**PSD95-proximal proteome of CA1 pyramidal neurons in 6-month-old AppNL-G-F mice (1 to 217 of 434)**

AppNL-G-F knock-in mice accumulate amyloid-beta because their App gene is humanized and carries three familial Alzheimer's disease mutations. In these mice, an intrabody against endogenous PSD95 was fused to the biotin ligase TurboID and expressed in CA1 pyramidal neurons. Proteins biotinylated at a six-month timepoint were captured on streptavidin and compared with those labelled by an untargeted control TurboID.

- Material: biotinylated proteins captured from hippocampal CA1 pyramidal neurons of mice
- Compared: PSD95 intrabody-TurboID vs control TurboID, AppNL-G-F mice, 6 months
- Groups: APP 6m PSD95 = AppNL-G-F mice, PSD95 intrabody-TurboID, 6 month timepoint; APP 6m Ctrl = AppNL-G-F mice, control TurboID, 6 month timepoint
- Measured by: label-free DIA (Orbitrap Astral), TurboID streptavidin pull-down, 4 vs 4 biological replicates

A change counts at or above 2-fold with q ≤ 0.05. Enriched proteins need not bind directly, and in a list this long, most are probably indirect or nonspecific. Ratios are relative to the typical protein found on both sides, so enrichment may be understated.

Of 7293 proteins compared, 434 were enriched.

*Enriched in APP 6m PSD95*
Lrrc4 (Leucine-rich repeat-containing protein 4): 15×; Prr7 (Proline-rich protein 7): 14×; Adgrb1 (Adhesion G protein-coupled receptor B1): 11×; Arc (Activity-regulated cytoskeleton-associated protein): 11×; Erbb4 (Receptor tyrosine-protein kinase erbB-4): 10×; Dlg4 (Disks large homolog 4): 10×; Dusp10 (Dual specificity protein phosphatase 10): 9.7×; Lrrc4c (Leucine-rich repeat-containing protein 4C): 9.5×.
Cdkl5 (Cyclin-dependent kinase-like 5): 9.2×; Shisa6 (Protein shisa-6): 9.2×; Lrrc4b (Leucine-rich repeat-containing protein 4B): 8.9×; Baiap2 (BAR/IMD domain-containing adapter protein 2): 8.8×; Adgrb2 (Adhesion G protein-coupled receptor B2): 8.4×; Abtb3 (Ankyrin repeat- and BTB/POZ domain-containing protein 3): 8.4×; Lrrtm2 (Leucine-rich repeat transmembrane neuronal protein 2): 8.1×; Neto1 (Neuropilin and tolloid-like protein 1): 7.9×.
Fam163b (Protein FAM163B): 7.9×; Ppp1r16b (Protein phosphatase 1 regulatory inhibitor subunit 16B): 7.8×; Cacng3 (Voltage-dependent calcium channel gamma-3 subunit): 7.8×; Dok6 (Docking protein 6): 7.8×; Shisa7 (Protein shisa-7): 7.7×; Dlgap4 (Disks large-associated protein 4): 7.5×; Ccdc120 (Coiled-coil domain-containing protein 120): 7.5×; Shisa9 (Protein shisa-9): 7.4×.
Slitrk5 (SLIT and NTRK-like protein 5): 7.4×; Dab2ip (Disabled homolog 2-interacting protein): 7.2×; Cacng4 (Voltage-dependent calcium channel gamma-4 subunit): 7.2×; Neto2 (Neuropilin and tolloid-like protein 2): 7.2×; Iqsec2 (IQ motif and SEC7 domain-containing protein 2): 7.1×; Dact3 (Dapper homolog 3): 7.1×; Pelp1 (Proline-, glutamic acid- and leucine-rich protein 1): 7×; Anks1b (Ankyrin repeat and sterile alpha motif domain-containing protein 1B): 6.9×.
Ildr2 (Immunoglobulin-like domain-containing receptor 2): 6.8×; Hyls1 (Centriolar and ciliogenesis-associated protein HYLS1): 6.7×; Stox2 (Storkhead-box protein 2): 6.6×; Hunk (Hormonally up-regulated neu tumor-associated kinase): 6.4×; Lrrtm1 (Leucine-rich repeat transmembrane neuronal protein 1): 6.3×; Adgrb3 (Adhesion G protein-coupled receptor B3): 6.2×; Dnajb5 (DnaJ homolog subfamily B member 5): 6.2×; Ntrk3 (NT-3 growth factor receptor): 6.1×.
Cacng8 (Voltage-dependent calcium channel gamma-8 subunit): 6.1×; Cacng2 (Voltage-dependent calcium channel gamma-2 subunit): 6.1×; Fnbp1l (Formin-binding protein 1-like): 6.1×; Fam81a (Protein FAM81A): 6.1×; Grin2d (Glutamate receptor ionotropic, NMDA 2D): 5.9×; Dlgap3 (Disks large-associated protein 3): 5.8×; Epb41l4b (Band 4.1-like protein 4B): 5.8×; Gsg1l (Germ cell-specific gene 1-like protein): 5.8×.
Ifitm10 (Interferon-induced transmembrane protein 10): 5.6×; Senp3 (Sentrin-specific protease 3): 5.5×; Lrrtm4 (Leucine-rich repeat transmembrane neuronal protein 4): 5.4×; Ctdsp2 (Carboxy-terminal domain RNA polymerase II polypeptide A small phosphatase 2): 5.4×; Dlg2 (Disks large homolog 2): 5.3×; Kcnj2 (Inward rectifier potassium channel 2): 5.3×; Cnksr2 (Connector enhancer of kinase suppressor of ras 2): 5.3×; Nlgn1 (Neuroligin-1): 5.2×.
Dlgap2 (Disks large-associated protein 2): 5.2×; Frs3 (Fibroblast growth factor receptor substrate 3): 5.2×; Syngap1 (Ras/Rap GTPase-activating protein SynGAP): 5.1×; Frmpd4 (FERM and PDZ domain-containing protein 4): 5.1×; Spata2 (Spermatogenesis-associated protein 2): 5.1×; Nyap1 (Neuronal tyrosine-phosphorylated phosphoinositide-3-kinase adapter 1): 5×; Adgra1 (Adhesion G protein-coupled receptor A1): 5×; Cyth2 (Cytohesin-2): 5×.
Grin2a (Glutamate receptor ionotropic, NMDA 2A): 4.9×; Cit (Citron Rho-interacting kinase): 4.9×; Nlgn2 (Neuroligin-2): 4.8×; Nck2 (Cytoplasmic protein NCK2): 4.8×; Slitrk4 (SLIT and NTRK-like protein 4): 4.8×; Kcnj12 (ATP-sensitive inward rectifier potassium channel 12): 4.7×; Anks1a (Ankyrin repeat and SAM domain-containing protein 1A): 4.6×; Ror1 (Inactive tyrosine-protein kinase transmembrane receptor ROR1): 4.6×.
Tanc1 (Protein TANC1): 4.6×; Kcnj4 (Inward rectifier potassium channel 4): 4.6×; Pkp2 (Plakophilin-2): 4.6×; Elfn2 (Protein phosphatase 1 regulatory subunit 29): 4.6×; Shank3 (SH3 and multiple ankyrin repeat domains protein 3): 4.5×; Zdhhc8 (Palmitoyltransferase ZDHHC8): 4.5×; Grin2b (Glutamate receptor ionotropic, NMDA 2B): 4.4×; Plekhg1: 4.4×.
Prickle1 (Prickle-like protein 1): 4.3×; Flrt2 (Leucine-rich repeat transmembrane protein FLRT2): 4.3×; Gria4 (Glutamate receptor 4): 4.3×; Dlg3 (Disks large homolog 3): 4.2×; Lats2 (Serine/threonine-protein kinase LATS2): 4.2×; Ulk2 (Serine/threonine-protein kinase ULK2): 4.1×; Slitrk2 (SLIT and NTRK-like protein 2): 4.1×; Dtx4 (E3 ubiquitin-protein ligase DTX4): 4.1×.
Lzts3 (Leucine zipper putative tumor suppressor 3): 4.1×; N4bp3 (NEDD4-binding protein 3): 4.1×; Tex10 (Testis-expressed protein 10): 4.1×; Cacng7 (Voltage-dependent calcium channel gamma-7 subunit): 4×; Dlgap1 (Disks large-associated protein 1): 4×; Shc2 (SHC-transforming protein 2): 4×; Sh3kbp1 (SH3 domain-containing kinase-binding protein 1): 4×; Shank1 (SH3 and multiple ankyrin repeat domains protein 1): 4×.
Zup1 (Zinc finger-containing ubiquitin peptidase 1): 4×; Frmpd3: 3.9×; Crbn (Protein cereblon): 3.9×; Tamalin (General receptor for phosphoinositides 1-associated scaffold protein): 3.9×; Grid2 (Glutamate receptor ionotropic, delta-2): 3.9×; Prag1 (Inactive tyrosine-protein kinase PRAG1): 3.8×; Kcna2 (Potassium voltage-gated channel subfamily A member 2): 3.8×; Htr1f (5-hydroxytryptamine receptor 1F): 3.8×.
Lrrtm3 (Leucine-rich repeat transmembrane neuronal protein 3): 3.8×; Dtx3 (Probable E3 ubiquitin-protein ligase DTX3): 3.8×; Elfn1 (Protein ELFN1): 3.8×; Ajap1 (Adherens junction-associated protein 1): 3.7×; Plppr4 (Phospholipid phosphatase-related protein type 4): 3.7×; Csnk1e (Casein kinase I isoform epsilon): 3.7×; Rps6 (Small ribosomal subunit protein eS6): 3.7×; Kalrn (Kalirin): 3.7×.
Usp31: 3.7×; Grik2 (Glutamate receptor ionotropic, kainate 2): 3.7×; Cpne8 (Copine-8): 3.6×; Prickle2 (Prickle-like protein 2): 3.6×; Peli1 (E3 ubiquitin-protein ligase pellino homolog 1): 3.6×; Sh3rf1 (E3 ubiquitin-protein ligase SH3RF1): 3.6×; Adam22 (Disintegrin and metalloproteinase domain-containing protein 22): 3.6×; Rpl13 (Large ribosomal subunit protein eL13): 3.6×.
Arhgap39 (Rho GTPase-activating protein 39): 3.6×; Tulp4 (Tubby-related protein 4): 3.6×; Cyth3 (Cytohesin-3): 3.5×; Dlg1 (Disks large homolog 1): 3.5×; Ablim1 (Actin-binding LIM protein 1): 3.5×; Minar1 (Major intrinsically disordered Notch2-binding receptor 1): 3.5×; B630019K06Rik (Uncharacterized protein): 3.5×; Tanc2 (Protein TANC2): 3.4×.
Cpeb1 (Cytoplasmic polyadenylation element-binding protein 1): 3.4×; Csmd3 (CUB and sushi domain-containing protein 3): 3.4×; Rpl34 (Large ribosomal subunit protein eL34): 3.4×; Gria2 (Glutamate receptor 2): 3.4×; Slitrk3 (SLIT and NTRK-like protein 3): 3.3×; Cc2d1a (Coiled-coil and C2 domain-containing protein 1A): 3.3×; Ptma (Prothymosin alpha): 3.3×; Il1rapl1 (Interleukin-1 receptor accessory protein-like 1): 3.2×.
Psd (PH and SEC7 domain-containing protein 1): 3.2×; Dgki (Diacylglycerol kinase iota): 3.2×; Ablim3 (Actin-binding LIM protein 3): 3.2×; Sipa1l3 (Signal-induced proliferation-associated 1-like protein 3): 3.2×; Usp21 (Ubiquitin carboxyl-terminal hydrolase 21): 3.1×; Mink1 (Misshapen-like kinase 1): 3.1×; Rpl32 (Large ribosomal subunit protein eL32): 3.1×; Sh3rf3 (E3 ubiquitin-protein ligase SH3RF3): 3.1×.
Trim9 (E3 ubiquitin-protein ligase TRIM9): 3.1×; Rasal2: 3.1×; Tnik (Traf2 and NCK-interacting protein kinase): 3.1×; Kirrel1 (Kin of IRRE-like protein 1): 3.1×; Nck1 (SH2/SH3 adapter protein Nck1): 3.1×; Igsf11 (Immunoglobulin superfamily member 11): 3.1×; Adgrl2 (Adhesion G protein-coupled receptor L2): 3×; Kcna4 (Potassium voltage-gated channel subfamily A member 4): 3×.
Nyap2 (Neuronal tyrosine-phosphorylated phosphoinositide-3-kinase adapter 2): 3×; Cpeb4 (Cytoplasmic polyadenylation element-binding protein 4): 2.9×; Kcna3 (Potassium voltage-gated channel subfamily A member 3): 2.9×; Arhgap33 (Rho GTPase-activating protein 33): 2.9×; Rasl11b (Ras-like protein family member 11B): 2.9×; Mafk (Transcription factor MafK): 2.9×; Dyrk2 (Dual specificity tyrosine-phosphorylation-regulated kinase 2): 2.9×; Peak1 (Inactive tyrosine-protein kinase PEAK1): 2.9×.
Lsm11 (U7 snRNA-associated Sm-like protein LSm11): 2.9×; Shc3 (SHC-transforming protein 3): 2.9×; Nfx1 (Transcriptional repressor NF-X1): 2.8×; Ssr3 (Translocon-associated protein subunit gamma): 2.8×; Map4k3 (Mitogen-activated protein kinase kinase kinase kinase 3): 2.8×; Lrrc7 (Leucine-rich repeat-containing protein 7): 2.8×.

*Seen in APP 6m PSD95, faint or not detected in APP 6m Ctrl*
Tmem127 (Transmembrane protein 127): 4/4 replicates; Gab3 (GRB2-associated-binding protein 3): 4/4 replicates; Frmd7 (FERM domain-containing protein 7): 4/4 replicates; Kcnab3 (Voltage-gated potassium channel subunit beta-3): 4/4 replicates; Slc38a10 (Solute carrier family 38 member 10): 4/4 replicates; Slc30a4 (Probable proton-coupled zinc antiporter SLC30A4): 4/4 replicates; Ptpn14 (Tyrosine-protein phosphatase non-receptor type 14): 4/4 replicates; Rexo2 (Oligoribonuclease, mitochondrial): 4/4 replicates; Cilk1 (Serine/threonine-protein kinase ICK): 4/4 replicates; Gpat3 (Glycerol-3-phosphate acyltransferase 3): 4/4 replicates; Pcdh8 (Protocadherin-8): 4/4 replicates; Commd5 (COMM domain-containing protein 5): 4/4 replicates; Pheta1 (Sesquipedalian-1): 4/4 replicates; Chka (Choline kinase alpha): 4/4 replicates.
Etnk1 (Ethanolamine kinase 1): 4/4 replicates; Slc18b1 (MFS-type transporter SLC18B1): 4/4 replicates; Slc19a1 (Reduced folate transporter): 4/4 replicates; Crcp (DNA-directed RNA polymerase III subunit RPC9): 4/4 replicates; Tchp (Trichoplein keratin filament-binding protein): 4/4 replicates; Slco2b1 (Solute carrier organic anion transporter family member 2B1): 4/4 replicates; Ube2ql1 (Ubiquitin-conjugating enzyme E2Q-like protein 1): 4/4 replicates; Pdzrn3 (E3 ubiquitin-protein ligase PDZRN3): 4/4 replicates; Gpr17 (Uracil nucleotide/cysteinyl leukotriene receptor): 4/4 replicates; Sbk1 (Serine/threonine-protein kinase SBK1): 4/4 replicates; Abcc5 (ATP-binding cassette sub-family C member 5): 4/4 replicates; Dusp12 (Dual specificity protein phosphatase 12): 4/4 replicates; Rassf8 (Ras association domain-containing protein 8): 4/4 replicates; Slc25a54: 4/4 replicates.
Mchr1 (Melanin-concentrating hormone receptor 1): 4/4 replicates; Mfsd9 (Major facilitator superfamily domain-containing protein 9): 4/4 replicates; Marchf3 (E3 ubiquitin-protein ligase MARCHF3): 4/4 replicates; Shroom4 (Protein Shroom4): 4/4 replicates; Tle5 (TLE family member 5): 4/4 replicates; Cep76 (Centrosomal protein of 76 kDa): 4/4 replicates; Bola1 (BolA-like protein 1): 4/4 replicates; Shisa8 (Protein shisa-8): 4/4 replicates; Nwd1 (NACHT domain- and WD repeat-containing protein 1): 4/4 replicates; Rims4 (Regulating synaptic membrane exocytosis protein 4): 4/4 replicates; Prr16 (Protein Largen): 4/4 replicates; Grid2ip (Delphilin): 4/4 replicates; Mcrip1 (Mapk-regulated corepressor-interacting protein 1): 4/4 replicates; Thbs1 (Thrombospondin-1): 4/4 replicates.
Zdhhc13 (Palmitoyltransferase ZDHHC13): 4/4 replicates; Xkr7 (XK-related protein 7): 4/4 replicates; Adgra3 (Adhesion G protein-coupled receptor A3): 4/4 replicates; Kif26b (Kinesin-like protein KIF26B): 4/4 replicates; Tmem132d (Transmembrane protein 132D): 4/4 replicates; Amer1 (APC membrane recruitment protein 1): 4/4 replicates; Ntsr1 (Neurotensin receptor type 1): 4/4 replicates; Pcdhb2: 4/4 replicates; Tagln (Transgelin): 4/4 replicates.

Postsynaptic adhesion and scaffold proteins dominate the enriched rows. Examples are Lrrc4, Lrrc4b and Lrrc4c, Lrrtm2, Slitrk5, Dlgap4 and PSD95 (Dlg4), together with AMPA- and kainate-receptor auxiliary subunits (Cacng3, Cacng4, Shisa6, Shisa7, Shisa9, Neto1, Neto2).